Serine/threonine phosphorylation in osimertinib-resistant AZR4 versus parental H1975 human lung adenocarcinoma cells during osimertinib exposure

AZR4 is an osimertinib-resistant line derived from H1975, an EGFR-mutant human lung adenocarcinoma cell line. Osimertinib is an irreversible third-generation EGFR tyrosine kinase inhibitor. The resistant cells were maintained in the drug until three days before the experiment. Both AZR4 and parental cells then received 50 nM osimertinib for one hour, and their serine/threonine phosphoproteomes were compared by SILAC after titanium dioxide enrichment.

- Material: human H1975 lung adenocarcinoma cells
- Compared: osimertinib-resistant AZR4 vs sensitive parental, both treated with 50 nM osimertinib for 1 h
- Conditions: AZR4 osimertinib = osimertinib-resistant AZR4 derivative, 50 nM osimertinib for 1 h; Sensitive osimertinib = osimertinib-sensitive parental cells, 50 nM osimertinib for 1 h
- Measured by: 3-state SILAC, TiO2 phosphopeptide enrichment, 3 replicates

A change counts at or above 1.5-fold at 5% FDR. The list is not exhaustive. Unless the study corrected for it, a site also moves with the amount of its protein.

Of 493 phosphorylation sites compared, 62 were higher and 62 lower in “AZR4 osimertinib” than in “Sensitive osimertinib”.

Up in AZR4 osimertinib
- Protein eva-1 homolog A (EVA1A S114) [Q9H8M9]	13x, 2/2 agree
- Triosephosphate isomerase (TPI1 S21) [P60174]	3.1x, 2/2 agree
- Neuroblast differentiation-associated protein AHNAK (AHNAK S4986) [Q09666]	3.1x, 2/2 agree
- Myosin-10 (MYH10 S1956) [P35580]	3x, 2/2 agree
- Nuclear mitotic apparatus protein 1 (NUMA1 S1225) [Q14980]	2.8x, 2/2 agree
- Serine/threonine-protein kinase PAK 4 (PAK4 S474) [O96013]	2.8x, 2/2 agree
- Programmed cell death protein 5 (PDCD5 S119) [O14737]	2.7x, 2/2 agree
- ATR-interacting protein (ATRIP S518) [Q8WXE1]	2.4x, 2/2 agree
- Cofilin-2 (CFL2 S3) [Q9Y281]	2.3x, 2/2 agree
- Non-selective voltage-gated ion channel VDAC2 (VDAC2 S115) [P45880]	2.3x, 2/2 agree
- Remodeling and spacing factor 1 (RSF1 T408) [Q96T23]	2.3x, 2/2 agree
- Neuroblast differentiation-associated protein AHNAK (AHNAK S5763) [Q09666]	2.2x, 2/2 agree
- Vinculin (VCL S721) [P18206]	2.1x, 2/2 agree
- Neuroblast differentiation-associated protein AHNAK (AHNAK S41) [Q09666]	2.1x, 2/2 agree
- Serine/threonine-protein kinase SIK3 (SIK3 S551) [Q9Y2K2]	2x, 2/2 agree
- Neuroblast differentiation-associated protein AHNAK (AHNAK S5739) [Q09666]	2x, 2/2 agree
- Survival motor neuron protein (SMN1 S28) [Q16637]	2x, 2/2 agree
- Neuroblast differentiation-associated protein AHNAK (AHNAK S2397) [Q09666]	2x, 2/2 agree
- Serine/threonine-protein kinase D2 (PRKD2 S197) [Q9BZL6]	2x, 2/2 agree
- Golgin subfamily A member 4 (GOLGA4 S71) [Q13439]	1.9x, 3/3 agree
- Protein NDRG1 (NDRG1 S330) [Q92597]	1.9x, 2/2 agree
- Scaffold attachment factor B1 (SAFB S604) [Q15424]	1.9x, 2/2 agree
- FERM domain-containing protein 6 (FRMD6 S544) [Q96NE9]	1.9x, 2/2 agree
- Semaphorin-4B (SEMA4B S830) [Q9NPR2]	1.9x, 2/2 agree
- Transgelin-2 (TAGLN2 S163) [P37802]	1.8x, 2/2 agree
- Cofilin-1 (CFL1 S3) [P23528]	1.8x, 3/3 agree
- Myristoylated alanine-rich C-kinase substrate (MARCKS S167) [P29966]	1.8x, 2/2 agree
- 182 kDa tankyrase-1-binding protein (TNKS1BP1 S893) [Q9C0C2]	1.8x, 2/2 agree
- Kinesin-like protein KIF11 (KIF11 T926) [P52732]	1.8x, 2/2 agree
- 182 kDa tankyrase-1-binding protein (TNKS1BP1 S429) [Q9C0C2]	1.8x, 2/2 agree
- Protein phosphatase 1 regulatory subunit 12A (PPP1R12A S445) [O14974]	1.8x, 2/2 agree
- 182 kDa tankyrase-1-binding protein (TNKS1BP1 S1158) [Q9C0C2]	1.7x, 2/2 agree
- Neuroblast differentiation-associated protein AHNAK (AHNAK T490) [Q09666]	1.7x, 2/2 agree
- Neuroblast differentiation-associated protein AHNAK (AHNAK S511) [Q09666]	1.7x, 2/2 agree
- Heat shock protein HSP 90-beta (HSP90AB1 S226) [P08238]	1.7x, 2/2 agree
- Neuroblast differentiation-associated protein AHNAK (AHNAK S177) [Q09666]	1.7x, 2/2 agree
- Destrin (DSTN S3) [P60981]	1.6x, 3/3 agree
- Filamin-B (FLNB S2478) [O75369]	1.6x, 2/2 agree
- Catenin delta-1 (CTNND1 S230) [O60716]	1.6x, 2/2 agree
- PPP2R1A-PPP2R2A-interacting phosphatase regulator 1 (PABIR1 S189) [Q96E09]	1.6x, 2/2 agree
- Serine/arginine-rich splicing factor 10 (SRSF10 S133) [O75494]	1.6x, 2/2 agree
- Septin-7 (SEPTIN7 T426) [Q16181]	1.6x, 2/2 agree
- Serine/threonine-protein kinase B-raf (BRAF S365) [P15056]	1.6x, 2/2 agree
- Neuroblast differentiation-associated protein AHNAK (AHNAK S5749) [Q09666]	1.6x, 3/3 agree
- Rho guanine nucleotide exchange factor 2 (ARHGEF2 S174) [Q92974]	1.6x, 2/2 agree
- Heat shock protein HSP 90-beta (HSP90AB1/HSP90AB2P S255) [P08238]	1.6x, 2/2 agree
- Serine/arginine-rich splicing factor 10 (SRSF10 S131) [O75494]	1.6x, 2/2 agree
- CD44 antigen (CD44 S706) [P16070]	1.6x, 2/2 agree
- Cyclin-dependent kinase 1 (CDK1/CDK3/CDK2 Y15) [P06493]	1.6x, 2/2 agree
- 182 kDa tankyrase-1-binding protein (TNKS1BP1 S1554) [Q9C0C2]	1.6x, 2/2 agree
- 17S U2 SnRNP complex component HTATSF1 (HTATSF1 S676) [O43719]	1.6x, 2/2 agree
- Nucleophosmin (NPM1 S70) [P06748]	1.6x, 2/2 agree
- Prelamin-A/C (LMNA S628) [P02545]	1.6x, 2/2 agree
- Vimentin (VIM S73) [P08670]	1.5x, 2/2 agree
- Bcl-2-associated transcription factor 1 (BCLAF1 S397) [Q9NYF8]	1.5x, 2/2 agree
- Protein NDRG1 (NDRG1 T328) [Q92597]	1.5x, 2/2 agree
- Alpha-endosulfine (ENSA/ARPP19 S67) [O43768]	1.5x, 3/3 agree
- Density-regulated protein (DENR S73) [O43583]	1.5x, 2/2 agree
- Transcription intermediary factor 1-beta (TRIM28 S473) [Q13263]	1.5x, 2/2 agree
- Tight junction protein 2 (TJP2 S702) [Q9UDY2]	1.5x, 2/2 agree
- Negative elongation factor E (NELFE S115) [P18615]	1.5x, 2/2 agree
- NFATC2-interacting protein (NFATC2IP S369) [Q8NCF5]	1.5x, 2/2 agree

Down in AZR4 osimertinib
- MICAL-like protein 1 (MICALL1 S578) [Q8N3F8]	4.6x, 2/2 agree
- C-Jun-amino-terminal kinase-interacting protein 4 (SPAG9 S203) [O60271]	2.9x, 2/2 agree
- Fos-related antigen 2 (FOSL2 S200) [P15408]	2.8x, 2/2 agree
- Microtubule-associated protein 4 (MAP4 S280) [P27816]	2.8x, 2/2 agree
- Abl interactor 1 (ABI1 S183) [Q8IZP0]	2.6x, 2/2 agree
- rRNA 2'-O-methyltransferase fibrillarin (FBL S124) [P22087]	2.5x, 2/2 agree
- Microtubule-associated protein 1B (MAP1B S1400) [P46821]	2.4x, 2/2 agree
- Stathmin (STMN1 S38) [P16949]	2.4x, 2/2 agree
- Acetyl-coenzyme A synthetase, cytoplasmic (ACSS2 S30) [Q9NR19]	2.3x, 2/2 agree
- Protein cholesin (CHLSN S175) [Q9BRJ6]	2.3x, 2/2 agree
- Protein Niban 2 (NIBAN2 S665) [Q96TA1]	2.3x, 2/2 agree
- Forkhead box protein K1 (FOXK1 S416 and/or S420) [P85037]	2.2x, 2/2 agree
- Histone H1.4 (H1-4 T18) [P10412]	2.2x, 2/2 agree
- Microtubule-associated protein 1B (MAP1B S1396) [P46821]	2.2x, 2/2 agree
- Arf-GAP with SH3 domain, ANK repeat and PH domain-containing protein 2 (ASAP2 S701) [O43150]	2.2x, 2/2 agree
- Reticulon-4 (RTN4 S15) [Q9NQC3]	2.2x, 2/2 agree
- Mitochondrial import receptor subunit TOM70 (TOMM70 S91) [O94826]	2.2x, 2/2 agree
- Protein transport protein Sec61 subunit beta (SEC61B S17) [P60468]	2.1x, 2/2 agree
- LIM domain and actin-binding protein 1 (LIMA1 S490) [Q9UHB6]	2.1x, 2/2 agree
- RNA-binding protein Raly (RALY S135) [Q9UKM9]	2x, 2/2 agree
- Targeting protein for Xklp2 (TPX2 S738) [Q9ULW0]	2x, 2/2 agree
- Histone deacetylase 1 (HDAC1 S393) [Q13547]	2x, 2/2 agree
- Zinc finger CCCH domain-containing protein 14 (ZC3H14 S515) [Q6PJT7]	2x, 2/2 agree
- Serine/arginine repetitive matrix protein 2 (SRRM2 S1014) [Q9UQ35]	2x, 2/2 agree
- NSFL1 cofactor p47 (NSFL1C S140) [Q9UNZ2]	2x, 2/2 agree
- Nuclear factor 1 X-type (NFIX S280) [Q14938]	1.9x, 2/2 agree
- Calcium-regulated heat-stable protein 1 (CARHSP1 S41) [Q9Y2V2]	1.9x, 2/2 agree
- Adenylyl cyclase-associated protein 1 (CAP1 S310) [Q01518]	1.8x, 2/2 agree
- Adenylyl cyclase-associated protein 1 (CAP1 S308) [Q01518]	1.8x, 2/2 agree
- Vigilin (HDLBP S31) [Q00341]	1.8x, 2/2 agree
- Nuclear mitotic apparatus protein 1 (NUMA1 S1757) [Q14980]	1.8x, 2/2 agree
- Serine/arginine repetitive matrix protein 2 (SRRM2 T1003) [Q9UQ35]	1.8x, 2/2 agree
- Nuclear factor 1 C-type (NFIC S339) [P08651]	1.8x, 2/2 agree
- MAP/microtubule affinity-regulating kinase 3 (MARK3 S469) [P27448]	1.8x, 2/2 agree
- ATP-binding cassette sub-family F member 1 (ABCF1 S109) [Q8NE71]	1.8x, 2/2 agree
- ATP-dependent RNA helicase DDX24 (DDX24 S82) [Q9GZR7]	1.8x, 2/2 agree
- Choline-phosphate cytidylyltransferase A (PCYT1A S347) [P49585]	1.8x, 2/2 agree
- DNA (cytosine-5)-methyltransferase 1 (DNMT1 S714) [P26358]	1.8x, 2/2 agree
- Protein PRRC2A (PRRC2A S1219) [P48634]	1.8x, 3/3 agree
- Serine/threonine-protein kinase PAK 2 (PAK2 S2) [Q13177]	1.8x, 2/2 agree
- Serine/arginine repetitive matrix protein 2 (SRRM2 S1179) [Q9UQ35]	1.7x, 2/2 agree
- Tensin-3 (TNS3 S776) [Q68CZ2]	1.7x, 2/2 agree
- Serine/threonine-protein kinase PAK 2 (PAK2 S141) [Q13177]	1.7x, 3/3 agree
- Gamma-interferon-inducible protein 16 (IFI16 S153) [Q16666]	1.7x, 2/2 agree
- Cdc42-interacting protein 4 (TRIP10 S299) [Q15642]	1.7x, 2/2 agree
- Proliferation marker protein Ki-67 (MKI67 S584) [P46013]	1.7x, 2/2 agree
- Heterogeneous nuclear ribonucleoprotein H (HNRNPH1/HNRNPH2 S104) [P31943]	1.6x, 2/2 agree
- Serine/arginine repetitive matrix protein 1 (SRRM1 S260) [Q8IYB3]	1.6x, 2/2 agree
- LIM domain and actin-binding protein 1 (LIMA1 S362) [Q9UHB6]	1.6x, 2/2 agree
- Large proline-rich protein BAG6 (BAG6 S1117) [P46379]	1.6x, 2/2 agree
- Histone H1.5 (H1-5 S18) [P16401]	1.6x, 3/3 agree
- Serine/arginine-rich splicing factor 9 (SRSF9 S216) [Q13242]	1.6x, 2/2 agree
- PDZ and LIM domain protein 1 (PDLIM1 S130) [O00151]	1.6x, 2/2 agree
- Dihydropyrimidinase-related protein 2 (DPYSL2 T509) [Q16555]	1.6x, 2/2 agree
- Protein NDRG3 (NDRG3 S331) [Q9UGV2]	1.6x, 2/2 agree
- DNA replication licensing factor MCM2 (MCM2 S27) [P49736]	1.6x, 2/2 agree
- Integrator complex subunit 1 (INTS1 S307) [Q8N201]	1.6x, 2/2 agree
- DNA-directed RNA polymerase II subunit RPB1 (POLR2A S1878) [P24928]	1.6x, 2/2 agree
- Calnexin (CANX S554) [P27824]	1.6x, 2/2 agree
- Serine/arginine repetitive matrix protein 2 (SRRM2 S2123) [Q9UQ35]	1.6x, 2/2 agree
- Anillin (ANLN S323) [Q9NQW6]	1.5x, 3/3 agree
- Eukaryotic translation initiation factor 2 subunit 2 (EIF2S2 S105) [P20042]	1.5x, 2/2 agree

Multiple AHNAK sites and the inhibitory S3 site on cofilin-1 and cofilin-2 rank among the increases, pointing to altered actin dynamics. Among the decreases are microtubule-associated proteins such as MAP4, MAP1B and stathmin. Because AZR4 was selected independently from the parental line, clonal differences may contribute alongside resistance.